Salt-extractable proteins of human dermis from normal skin, normal scars and keloids (rows 1–319 of 638)

De-epithelialized dermis from normal human skin, ordinary scars and keloids was rinsed and soaked in 0.5 M sodium chloride. This releases loosely or ionically bound matrix proteins, along with soluble plasma and cell proteins. Keloids are raised, hard scars that spread beyond the original wound and have an abnormal, hyalinized matrix. Here all three tissue types are pooled to show what this fraction typically contains.

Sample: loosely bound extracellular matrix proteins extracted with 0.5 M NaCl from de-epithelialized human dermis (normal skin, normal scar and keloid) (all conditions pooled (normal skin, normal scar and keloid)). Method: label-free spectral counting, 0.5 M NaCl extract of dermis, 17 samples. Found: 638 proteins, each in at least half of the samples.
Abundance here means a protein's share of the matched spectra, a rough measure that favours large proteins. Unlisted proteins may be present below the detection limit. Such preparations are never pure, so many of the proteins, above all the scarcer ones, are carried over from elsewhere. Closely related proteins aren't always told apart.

1. ALB (Albumin) [P02768]; 7.7%
2. COL6A3 (Collagen alpha-3(VI) chain) [P12111]; 3.5%
3. FBN1 (Fibrillin-1) [P35555]; 1.8%
4. MYH9 (Myosin-9) [P35579]; 1.6%
5. TF (Serotransferrin) [P02787]; 1.6%
6. P0DOX5 (Immunoglobulin gamma-1 heavy chain); 1.6%
7. COL14A1 (Collagen alpha-1(XIV) chain) [Q05707]; 1.5%
8. FLNA (Filamin-A) [P21333]; 1.5%
9. COL12A1 (Collagen alpha-1(XII) chain) [Q99715]; 1.4%
10. HBB (Hemoglobin subunit beta) [P68871]; 1.3%
11. C3 (Complement C3) [P01024]; 1.3%
12. ANXA2 (Annexin A2) [P07355]; 1.3%
13. COL6A1 (Collagen alpha-1(VI) chain) [P12109]; 1.2%
14. VIM (Vimentin) [P08670]; 1%
15. ACTG1 (Actin, cytoplasmic 2) [P63261]; 0.97%
16. COL6A2 (Collagen alpha-2(VI) chain) [P12110]; 0.92%
17. LMNA (Prelamin-A/C) [P02545]; 0.9%
18. P0DOX7 (Immunoglobulin kappa light chain); 0.9%
19. FN1 (Fibronectin) [P02751]; 0.86%
20. HSPG2 (Basement membrane-specific heparan sulfate proteoglycan core protein) [P98160]; 0.84%
21. SPTAN1 (Spectrin alpha chain, non-erythrocytic 1) [Q13813]; 0.83%
22. ANXA5 (Annexin A5) [P08758]; 0.83%
23. ANXA6 (Annexin A6) [P08133]; 0.83%
24. A2M (Alpha-2-macroglobulin) [P01023]; 0.81%
25. LUM (Lumican) [P51884]; 0.81%
26. COL1A1 (Collagen alpha-1(I) chain) [P02452]; 0.8%
27. ACTN4 (Alpha-actinin-4) [O43707]; 0.8%
28. IGHG2 (Immunoglobulin heavy constant gamma 2) [P01859]; 0.75%
29. HP (Haptoglobin) [P00738]; 0.74%
30. MYH11 (Myosin-11) [P35749]; 0.68%, found in 16 of 17
31. TNXB (Tenascin-X) [P22105]; 0.65%, found in 16 of 17
32. TPSAB1 (Tryptase alpha/beta-1) [Q15661]; 0.63%
33. HBA1 (Hemoglobin subunit alpha) [P69905]; 0.6%
34. POSTN (Periostin) [Q15063]; 0.58%
35. APOB (Apolipoprotein B-100) [P04114]; 0.54%
36. IGHM (Immunoglobulin heavy constant mu) [P01871]; 0.53%
37. CFH (Complement factor H) [P08603]; 0.53%
38. TNC (Tenascin) [P24821]; 0.52%, found in 15 of 17
39. SPTBN1 (Spectrin beta chain, non-erythrocytic 1) [Q01082]; 0.5%
40. HSPA5 (Endoplasmic reticulum chaperone BiP) [P11021]; 0.5%
41. GAPDH (Glyceraldehyde-3-phosphate dehydrogenase) [P04406]; 0.49%
42. GSN (Gelsolin) [P06396]; 0.49%
43. SERPINA1 (Alpha-1-antitrypsin) [P01009]; 0.48%
44. CLTC (Clathrin heavy chain 1) [Q00610]; 0.47%
45. PKM (Pyruvate kinase PKM) [P14618]; 0.46%
46. ANXA1 (Annexin A1) [P04083]; 0.46%
47. AHNAK (Neuroblast differentiation-associated protein AHNAK) [Q09666]; 0.45%
48. FGB (Fibrinogen beta chain) [P02675]; 0.43%
49. ACTN1 (Alpha-actinin-1) [P12814]; 0.43%
50. PLEC (Plectin) [Q15149]; 0.42%, found in 16 of 17
51. TGFBI (Transforming growth factor-beta-induced protein ig-h3) [Q15582]; 0.4%
52. VCL (Vinculin) [P18206]; 0.4%
53. FLNB (Filamin-B) [O75369]; 0.39%
54. PDIA3 (Protein disulfide-isomerase A3) [P30101]; 0.39%
55. TPI1 (Triosephosphate isomerase) [P60174]; 0.39%
56. HPX (Hemopexin) [P02790]; 0.38%
57. APOA1 (Apolipoprotein A-I) [P02647]; 0.37%
58. IGHA1 (Immunoglobulin heavy constant alpha 1) [P01876]; 0.37%
59. C4B (Complement C4-B) [P0C0L5]; 0.37%
60. COL3A1 (Collagen alpha-1(III) chain) [P02461]; 0.36%
61. LRP1 (Prolow-density lipoprotein receptor-related protein 1) [Q07954]; 0.34%
62. ENO1 (Alpha-enolase) [P06733]; 0.34%
63. TLN1 (Talin-1) [Q9Y490]; 0.33%
64. P0DOX8 (Immunoglobulin lambda-1 light chain); 0.32%
65. CP (Ceruloplasmin) [P00450]; 0.31%
66. GC (Vitamin D-binding protein) [P02774]; 0.3%, found in 16 of 17
67. PPIB (Peptidyl-prolyl cis-trans isomerase B) [P23284]; 0.3%
68. MSN (Moesin) [P26038]; 0.3%
69. PGK1 (Phosphoglycerate kinase 1) [P00558]; 0.29%
70. CTSG (Cathepsin G) [P08311]; 0.29%
71. P4HB (Protein disulfide-isomerase) [P07237]; 0.29%
72. MYH10 (Myosin-10) [P35580]; 0.28%
73. COL1A2 (Collagen alpha-2(I) chain) [P08123]; 0.27%
74. KRT5 (Keratin, type II cytoskeletal 5) [P13647]; 0.26%
75. LGALS1 (Galectin-1) [P09382]; 0.26%
76. DPYSL2 (Dihydropyrimidinase-related protein 2) [Q16555]; 0.25%
77. KRT14 (Keratin, type I cytoskeletal 14) [P02533]; 0.24%
78. FGG (Fibrinogen gamma chain) [P02679]; 0.24%
79. FLNC (Filamin-C) [Q14315]; 0.24%, found in 16 of 17
80. IQGAP1 (Ras GTPase-activating-like protein IQGAP1) [P46940]; 0.24%
81. GDI2 (Rab GDP dissociation inhibitor beta) [P50395]; 0.24%
82. ATP5F1B (ATP synthase F(1) complex subunit beta, mitochondrial) [P06576]; 0.23%
83. ALDOA (Fructose-bisphosphate aldolase A) [P04075]; 0.23%
84. HSPA8 (Heat shock cognate 71 kDa protein) [P11142]; 0.22%
85. PPIA (Peptidyl-prolyl cis-trans isomerase A) [P62937]; 0.22%
86. LAMC1 (Laminin subunit gamma-1) [P11047]; 0.22%
87. VCAN (Versican core protein) [P13611]; 0.22%
88. ORM1 (Alpha-1-acid glycoprotein 1) [P02763]; 0.21%, found in 16 of 17
89. LAMB2 (Laminin subunit beta-2) [P55268]; 0.21%, found in 15 of 17
90. GLUD1 (Glutamate dehydrogenase 1, mitochondrial) [P00367]; 0.21%
91. RACK1 (Small ribosomal subunit protein RACK1) [P63244]; 0.21%
92. CALR (Calreticulin) [P27797]; 0.21%
93. EEF2 (Elongation factor 2) [P13639]; 0.21%, found in 15 of 17
94. PFN1 (Profilin-1) [P07737]; 0.2%
95. ANXA4 (Annexin A4) [P09525]; 0.2%
96. TXNDC5 (Thioredoxin domain-containing protein 5) [Q8NBS9]; 0.2%
97. H4C1 (Histone H4) [P62805]; 0.2%
98. SERPINF1 (Pigment epithelium-derived factor) [P36955]; 0.2%
99. HSPA1A (Heat shock 70 kDa protein 1A) [P0DMV8]; 0.2%
100. PRDX1 (Peroxiredoxin-1) [Q06830]; 0.19%
101. YWHAE (14-3-3 protein epsilon) [P62258]; 0.19%
102. PARK7 (Parkinson disease protein 7) [Q99497]; 0.19%
103. TKT (Transketolase) [P29401]; 0.19%
104. CMA1 (Chymase) [P23946]; 0.19%, found in 16 of 17
105. LDHA (L-lactate dehydrogenase A chain) [P00338]; 0.19%
106. UBA52 (Ubiquitin-ribosomal protein eL40 fusion protein) [P62987]; 0.18%
107. PLG (Plasminogen) [P00747]; 0.18%
108. PCOLCE (Procollagen C-endopeptidase enhancer 1) [Q15113]; 0.17%
109. APOH (Beta-2-glycoprotein 1) [P02749]; 0.17%
110. IGLC2 (Immunoglobulin lambda constant 2) [P0DOY2]; 0.17%
111. PRDX6 (Peroxiredoxin-6) [P30041]; 0.17%
112. GSTP1 (Glutathione S-transferase P) [P09211]; 0.17%
113. APCS (Serum amyloid P-component) [P02743]; 0.17%
114. FTL (Ferritin light chain) [P02792]; 0.17%
115. MDH2 (Malate dehydrogenase, mitochondrial) [P40926]; 0.17%
116. ADH1B (All-trans-retinol dehydrogenase [NAD(+)] ADH1B) [P00325]; 0.17%, found in 13 of 17
117. CALM1 (Calmodulin-1) [P0DP23]; 0.17%
118. FSCN1 (Fascin) [Q16658]; 0.17%
119. MYL6 (Myosin light polypeptide 6) [P60660]; 0.17%
120. GANAB (Neutral alpha-glucosidase AB) [Q14697]; 0.16%
121. GPI (Glucose-6-phosphate isomerase) [P06744]; 0.16%
122. YWHAZ (14-3-3 protein zeta/delta) [P63104]; 0.16%
123. NPM1 (Nucleophosmin) [P06748]; 0.16%
124. COL7A1 (Collagen alpha-1(VII) chain) [Q02388]; 0.16%, found in 15 of 17
125. UBA1 (Ubiquitin-like modifier-activating enzyme 1) [P22314]; 0.15%
126. TAGLN2 (Transgelin-2) [P37802]; 0.15%
127. MYOF (Myoferlin) [Q9NZM1]; 0.15%, found in 14 of 17
128. IGHG4 (Immunoglobulin heavy constant gamma 4) [P01861]; 0.15%
129. PDIA4 (Protein disulfide-isomerase A4) [P13667]; 0.15%
130. C4BPA (C4b-binding protein alpha chain) [P04003]; 0.15%
131. TPM4 (Tropomyosin alpha-4 chain) [P67936]; 0.15%, found in 16 of 17
132. HSP90AB1 (Heat shock protein HSP 90-beta) [P08238]; 0.14%
133. LGALS3 (Galectin-3) [P17931]; 0.14%
134. LCP1 (Plastin-2) [P13796]; 0.14%
135. ANXA11 (Annexin A11) [P50995]; 0.14%
136. PGAM1 (Phosphoglycerate mutase 1) [P18669]; 0.14%
137. FTH1 (Ferritin heavy chain) [P02794]; 0.14%, found in 16 of 17
138. DPYSL3 (Dihydropyrimidinase-related protein 3) [Q14195]; 0.14%
139. WDR1 (WD repeat-containing protein 1) [O75083]; 0.14%
140. VTN (Vitronectin) [P04004]; 0.14%, found in 16 of 17
141. MVP (Major vault protein) [Q14764]; 0.14%, found in 15 of 17
142. RNH1 (Ribonuclease inhibitor) [P13489]; 0.14%
143. CPA3 (Mast cell carboxypeptidase A) [P15088]; 0.13%, found in 16 of 17
144. FGA (Fibrinogen alpha chain) [P02671]; 0.13%
145. LAMA5 (Laminin subunit alpha-5) [O15230]; 0.13%, found in 11 of 17
146. DPP4 (Dipeptidyl peptidase 4) [P27487]; 0.13%, found in 16 of 17
147. SOD3 (Extracellular superoxide dismutase [Cu-Zn]) [P08294]; 0.13%
148. PRDX2 (Peroxiredoxin-2) [P32119]; 0.13%
149. CFB (Complement factor B) [P00751]; 0.13%, found in 14 of 17
150. NME2 (Nucleoside diphosphate kinase B) [P22392]; 0.12%
151. MMP2 (72 kDa type IV collagenase) [P08253]; 0.12%
152. PLS3 (Plastin-3) [P13797]; 0.12%
153. CYB5R3 (NADH-cytochrome b5 reductase 3) [P00387]; 0.12%
154. CTHRC1 (Collagen triple helix repeat-containing protein 1) [Q96CG8]; 0.12%, found in 16 of 17
155. RPLP0 (Large ribosomal subunit protein uL10) [P05388]; 0.12%, found in 15 of 17
156. A1BG (Alpha-1B-glycoprotein) [P04217]; 0.12%
157. ACTA2 (Actin, aortic smooth muscle) [P62736]; 0.12%
158. HNRNPA1 (Heterogeneous nuclear ribonucleoprotein A1) [P09651]; 0.12%
159. OGN (Mimecan) [P20774]; 0.12%
160. VWF (von Willebrand factor) [P04275]; 0.12%
161. MYO1C (Unconventional myosin-Ic) [O00159]; 0.12%
162. LTF (Lactotransferrin) [P02788]; 0.11%, found in 13 of 17
163. C1R (Complement C1r subcomponent) [P00736]; 0.11%
164. SELENBP1 (Methanethiol oxidase) [Q13228]; 0.11%, found in 16 of 17
165. COPA (Coatomer subunit alpha) [P53621]; 0.11%
166. CTSD (Cathepsin D) [P07339]; 0.11%
167. CAP1 (Adenylyl cyclase-associated protein 1) [Q01518]; 0.11%, found in 16 of 17
168. HSP90B1 (Endoplasmin) [P14625]; 0.11%
169. FBLN2 (Fibulin-2) [P98095]; 0.11%
170. ACTR3 (Actin-related protein 3) [P61158]; 0.11%
171. SEPTIN2 (Septin-2) [Q15019]; 0.11%
172. COL4A1 (Collagen alpha-1(IV) chain) [P02462]; 0.11%
173. RPS12 (Small ribosomal subunit protein eS12) [P25398]; 0.11%, found in 15 of 17
174. NCL (Nucleolin) [P19338]; 0.11%
175. AHCY (Adenosylhomocysteinase) [P23526]; 0.11%
176. KCTD12 (BTB/POZ domain-containing protein KCTD12) [Q96CX2]; 0.1%
177. S100A10 (Protein S100-A10) [P60903]; 0.1%
178. PEBP1 (Phosphatidylethanolamine-binding protein 1) [P30086]; 0.1%, found in 16 of 17
179. NID1 (Nidogen-1) [P14543]; 0.1%, found in 16 of 17
180. DCN (Decorin) [P07585]; 0.1%
181. TAGLN (Transgelin) [Q01995]; 0.1%
182. RPSA (Small ribosomal subunit protein uS2) [P08865]; 0.099%
183. GNAI2 (Guanine nucleotide-binding protein G(i) subunit alpha-2) [P04899]; 0.097%
184. CAT (Catalase) [P04040]; 0.097%, found in 13 of 17
185. FBLN1 (Fibulin-1) [P23142]; 0.097%
186. AZGP1 (Zinc-alpha-2-glycoprotein) [P25311]; 0.095%
187. COL4A2 (Collagen alpha-2(IV) chain) [P08572]; 0.095%, found in 16 of 17
188. CAPZB (F-actin-capping protein subunit beta) [P47756]; 0.095%, found in 16 of 17
189. TPM1 (Tropomyosin alpha-1 chain) [P09493]; 0.094%, found in 15 of 17
190. NID2 (Nidogen-2) [Q14112]; 0.093%, found in 15 of 17
191. PSMA7 (Proteasome subunit alpha type-7) [O14818]; 0.092%
192. CFL1 (Cofilin-1) [P23528]; 0.091%, found in 16 of 17
193. ATP5F1A (ATP synthase F(1) complex subunit alpha, mitochondrial) [P25705]; 0.091%
194. VAT1 (Synaptic vesicle membrane protein VAT-1 homolog) [Q99536]; 0.091%
195. ITGB1 (Integrin beta-1) [P05556]; 0.091%
196. PSMA6 (Proteasome subunit alpha type-6) [P60900]; 0.09%
197. RPLP2 (Large ribosomal subunit protein P2) [P05387]; 0.09%, found in 16 of 17
198. CYCS (Cytochrome c) [P99999]; 0.09%
199. H2BC26 (Histone H2B type 3-B) [Q8N257]; 0.089%, found in 16 of 17
200. TYMP (Thymidine phosphorylase) [P19971]; 0.089%, found in 16 of 17
201. SEPTIN11 (Septin-11) [Q9NVA2]; 0.089%
202. ADH5 (Alcohol dehydrogenase class-3) [P11766]; 0.089%
203. SH3BGRL (Adapter SH3BGRL) [O75368]; 0.088%
204. AOC3 (Amine oxidase [copper-containing] 3) [Q16853]; 0.088%, found in 11 of 17
205. TTR (Transthyretin) [P02766]; 0.088%
206. XRCC6 (X-ray repair cross-complementing protein 6) [P12956]; 0.088%, found in 15 of 17
207. S100A13 (Protein S100-A13) [Q99584]; 0.087%
208. COL18A1 (Collagen alpha-1(XVIII) chain) [P39060]; 0.087%
209. RPN1 (Dolichyl-diphosphooligosaccharide--protein glycosyltransferase subunit 1) [P04843]; 0.085%, found in 15 of 17
210. RPS3 (Small ribosomal subunit protein uS3) [P23396]; 0.084%, found in 14 of 17
211. IGHG3 (Immunoglobulin heavy constant gamma 3) [P01860]; 0.084%
212. PRDX4 (Peroxiredoxin-4) [Q13162]; 0.084%
213. S100A6 (Protein S100-A6) [P06703]; 0.083%
214. PDIA5 (Protein disulfide-isomerase A5) [Q14554]; 0.082%, found in 12 of 17
215. OLFML3 (Olfactomedin-like protein 3) [Q9NRN5]; 0.082%, found in 16 of 17
216. SERPIND1 (Heparin cofactor 2) [P05546]; 0.081%
217. COPB2 (Coatomer subunit beta') [P35606]; 0.08%, found in 16 of 17
218. GLG1 (Golgi apparatus protein 1) [Q92896]; 0.08%, found in 15 of 17
219. LAP3 (Cytosol aminopeptidase) [P28838]; 0.079%, found in 14 of 17
220. C1QB (Complement C1q subcomponent subunit B) [P02746]; 0.079%
221. VCP (Transitional endoplasmic reticulum ATPase) [P55072]; 0.079%
222. CAPN1 (Calpain-1 catalytic subunit) [P07384]; 0.079%
223. RPL12 (Large ribosomal subunit protein uL11) [P30050]; 0.079%, found in 15 of 17
224. FKBP10 (Peptidyl-prolyl cis-trans isomerase FKBP10) [Q96AY3]; 0.079%, found in 14 of 17
225. EMILIN1 (EMILIN-1) [Q9Y6C2]; 0.079%
226. ARPC2 (Actin-related protein 2/3 complex subunit 2) [O15144]; 0.078%
227. YWHAB (14-3-3 protein beta/alpha) [P31946]; 0.078%, found in 16 of 17
228. CANX (Calnexin) [P27824]; 0.077%, found in 16 of 17
229. RPS4X (Small ribosomal subunit protein eS4, X isoform) [P62701]; 0.077%, found in 14 of 17
230. ACO2 (Aconitate hydratase, mitochondrial) [Q99798]; 0.076%, found in 15 of 17
231. LAMB1 (Laminin subunit beta-1) [P07942]; 0.076%
232. LDHB (L-lactate dehydrogenase B chain) [P07195]; 0.074%
233. DDB1 (DNA damage-binding protein 1) [Q16531]; 0.073%, found in 15 of 17
234. DLD (Dihydrolipoyl dehydrogenase, mitochondrial) [P09622]; 0.072%
235. CCT8 (T-complex protein 1 subunit theta) [P50990]; 0.072%, found in 16 of 17
236. DLST (Dihydrolipoyllysine-residue succinyltransferase component of 2-oxoglutarate dehydrogenase complex, mitochondrial) [P36957]; 0.072%
237. DPT (Dermatopontin) [Q07507]; 0.072%, found in 16 of 17
238. HRG (Histidine-rich glycoprotein) [P04196]; 0.071%, found in 14 of 17
239. PYGB (Glycogen phosphorylase, brain form) [P11216]; 0.071%
240. CLIC1 (Chloride intracellular channel protein 1) [O00299]; 0.071%, found in 16 of 17
241. PDIA6 (Protein disulfide-isomerase A6) [Q15084]; 0.071%
242. ANG (Angiogenin) [P03950]; 0.07%, found in 16 of 17
243. PSMA5 (Proteasome subunit alpha type-5) [P28066]; 0.07%, found in 15 of 17
244. TUBB (Tubulin beta chain) [P07437]; 0.07%
245. CLEC3B (Tetranectin) [P05452]; 0.07%, found in 12 of 17
246. ALDH2 (Aldehyde dehydrogenase, mitochondrial) [P05091]; 0.07%, found in 10 of 17
247. H2AC4 (Histone H2A type 1-B/E) [P04908]; 0.07%
248. CFD (Complement factor D) [P00746]; 0.069%, found in 13 of 17
249. RPL5 (Large ribosomal subunit protein uL18) [P46777]; 0.069%, found in 14 of 17
250. CSTB (Cystatin-B) [P04080]; 0.068%
251. AP2A1 (AP-2 complex subunit alpha-1) [O95782]; 0.068%
252. GNB1 (Guanine nucleotide-binding protein G(I)/G(S)/G(T) subunit beta-1) [P62873]; 0.067%, found in 15 of 17
253. ORM2 (Alpha-1-acid glycoprotein 2) [P19652]; 0.067%, found in 16 of 17
254. SERPINC1 (Antithrombin-III) [P01008]; 0.067%, found in 14 of 17
255. UGP2 (UTP--glucose-1-phosphate uridylyltransferase) [Q16851]; 0.067%, found in 16 of 17
256. MRC2 (C-type mannose receptor 2) [Q9UBG0]; 0.067%, found in 16 of 17
257. ATP1A1 (Sodium/potassium-transporting ATPase subunit alpha-1) [P05023]; 0.067%, found in 14 of 17
258. ITIH2 (Inter-alpha-trypsin inhibitor heavy chain H2) [P19823]; 0.067%, found in 16 of 17
259. ALDH9A1 (4-trimethylaminobutyraldehyde dehydrogenase) [P49189]; 0.066%, found in 15 of 17
260. RPL10A (Large ribosomal subunit protein uL1) [P62906]; 0.066%, found in 14 of 17
261. SF3B3 (Splicing factor 3B subunit 3) [Q15393]; 0.065%, found in 16 of 17
262. SERPING1 (Plasma protease C1 inhibitor) [P05155]; 0.065%, found in 14 of 17
263. HK1 (Hexokinase-1) [P19367]; 0.065%, found in 12 of 17
264. HEXB (Beta-hexosaminidase subunit beta) [P07686]; 0.065%, found in 16 of 17
265. THY1 (Thy-1 membrane glycoprotein) [P04216]; 0.064%, found in 16 of 17
266. MYL12A (Myosin regulatory light chain 12A) [P19105]; 0.064%, found in 16 of 17
267. HADHA (Trifunctional enzyme subunit alpha, mitochondrial) [P40939]; 0.064%, found in 15 of 17
268. CA1 (Carbonic anhydrase 1) [P00915]; 0.064%, found in 16 of 17
269. F13A1 (Coagulation factor XIII A chain) [P00488]; 0.063%, found in 12 of 17
270. HNRNPH1 (Heterogeneous nuclear ribonucleoprotein H) [P31943]; 0.063%, found in 16 of 17
271. PSMB1 (Proteasome subunit beta type-1) [P20618]; 0.063%, found in 16 of 17
272. TUBA1B (Tubulin alpha-1B chain) [P68363]; 0.062%, found in 16 of 17
273. FKBP9 (Peptidyl-prolyl cis-trans isomerase FKBP9) [O95302]; 0.062%, found in 15 of 17
274. CAPN2 (Calpain-2 catalytic subunit) [P17655]; 0.062%, found in 15 of 17
275. ARPC4 (Actin-related protein 2/3 complex subunit 4) [P59998]; 0.061%
276. EPHX1 (Epoxide hydrolase 1) [P07099]; 0.061%, found in 15 of 17
277. COL5A1 (Collagen alpha-1(V) chain) [P20908]; 0.061%, found in 13 of 17
278. IDH2 (Isocitrate dehydrogenase [NADP], mitochondrial) [P48735]; 0.061%, found in 12 of 17
279. COL5A2 (Collagen alpha-2(V) chain) [P05997]; 0.061%, found in 15 of 17
280. EEF1A1 (Elongation factor 1-alpha 1) [P68104]; 0.06%, found in 16 of 17
281. PODN (Podocan) [Q7Z5L7]; 0.06%, found in 14 of 17
282. AMBP (Protein AMBP) [P02760]; 0.06%, found in 16 of 17
283. HLA-DRA (HLA class II histocompatibility antigen, DR alpha chain) [P01903]; 0.059%, found in 15 of 17
284. RPL30 (Large ribosomal subunit protein eL30) [P62888]; 0.059%
285. HBD (Hemoglobin subunit delta) [P02042]; 0.059%, found in 16 of 17
286. RPN2 (Dolichyl-diphosphooligosaccharide--protein glycosyltransferase subunit 2) [P04844]; 0.059%, found in 16 of 17
287. ILF3 (Interleukin enhancer-binding factor 3) [Q12906]; 0.059%, found in 14 of 17
288. HNRNPD (Heterogeneous nuclear ribonucleoprotein D0) [Q14103]; 0.059%, found in 16 of 17
289. LGALS3BP (Galectin-3-binding protein) [Q08380]; 0.058%, found in 13 of 17
290. MFAP2 (Microfibrillar-associated protein 2) [P55001]; 0.058%, found in 12 of 17
291. FMOD (Fibromodulin) [Q06828]; 0.058%, found in 12 of 17
292. PGLS (6-phosphogluconolactonase) [O95336]; 0.058%, found in 16 of 17
293. YWHAQ (14-3-3 protein theta) [P27348]; 0.058%, found in 15 of 17
294. CD163 (Scavenger receptor cysteine-rich type 1 protein M130) [Q86VB7]; 0.057%, found in 11 of 17
295. CPNE3 (Copine-3) [O75131]; 0.057%
296. ANXA7 (Annexin A7) [P20073]; 0.057%, found in 16 of 17
297. HSP90AA1 (Heat shock protein HSP 90-alpha) [P07900]; 0.057%, found in 16 of 17
298. S100A4 (Protein S100-A4) [P26447]; 0.057%, found in 14 of 17
299. CS (Citrate synthase, mitochondrial) [O75390]; 0.056%, found in 16 of 17
300. B2M (Beta-2-microglobulin) [P61769]; 0.056%, found in 14 of 17
301. GSTO1 (Glutathione S-transferase omega-1) [P78417]; 0.056%, found in 13 of 17
302. PSAP (Prosaposin) [P07602]; 0.056%, found in 15 of 17
303. HNRNPR (Heterogeneous nuclear ribonucleoprotein R) [O43390]; 0.056%, found in 16 of 17
304. KPNB1 (Importin subunit beta-1) [Q14974]; 0.055%, found in 13 of 17
305. DEFA3 (Neutrophil defensin 3) [P59666]; 0.055%, found in 14 of 17
306. GSR (Glutathione reductase, mitochondrial) [P00390]; 0.055%, found in 16 of 17
307. S100A9 (Protein S100-A9) [P06702]; 0.055%, found in 15 of 17
308. S100A8 (Protein S100-A8) [P05109]; 0.054%, found in 11 of 17
309. HSPA9 (Stress-70 protein, mitochondrial) [P38646]; 0.054%, found in 15 of 17
310. ILF2 (Interleukin enhancer-binding factor 2) [Q12905]; 0.054%, found in 15 of 17
311. HNRNPC (Heterogeneous nuclear ribonucleoproteins C1/C2) [P07910]; 0.053%, found in 15 of 17
312. C1QC (Complement C1q subcomponent subunit C) [P02747]; 0.053%
313. SRSF1 (Serine/arginine-rich splicing factor 1) [Q07955]; 0.053%, found in 13 of 17
314. ACTR2 (Actin-related protein 2) [P61160]; 0.052%, found in 16 of 17
315. PSMA3 (Proteasome subunit alpha type-3) [P25788]; 0.052%
316. ITIH1 (Inter-alpha-trypsin inhibitor heavy chain H1) [P19827]; 0.052%, found in 13 of 17
317. ARPC1B (Actin-related protein 2/3 complex subunit 1B) [O15143]; 0.052%, found in 14 of 17
318. AKR1A1 (Aldo-keto reductase family 1 member A1) [P14550]; 0.052%, found in 15 of 17
319. KNG1 (Kininogen-1) [P01042]; 0.052%, found in 15 of 17

Plasma proteins such as albumin, transferrin, immunoglobulins, complement C3 and haemoglobin rank near the top, reflecting blood and interstitial fluid held in the dermis. Among matrix proteins, the collagen VI chains, fibrillin-1 and the fibril-associated collagens XII and XIV are prominent.